== Sus scrofa XP_020946138.1 – alanine aminotransferase 1 isoform X4 ==

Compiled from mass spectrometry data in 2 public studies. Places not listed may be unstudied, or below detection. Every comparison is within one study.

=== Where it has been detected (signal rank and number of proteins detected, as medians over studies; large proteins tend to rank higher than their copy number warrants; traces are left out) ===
- heart — rank 360 of 900 (1 study)
- skeletal muscle (thigh) — rank 540 of 1700 (1 study)
- skeletal muscle (upper arm) — rank 590 of 1600 (1 study)
- skeletal muscle — rank 940 of 1800 (2 studies, 560 to 1300)

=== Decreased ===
- DMD exon 52 deletion vs wild type, younger than 1 week, in skeletal muscle of domestic pigs: 2.1× (n=4)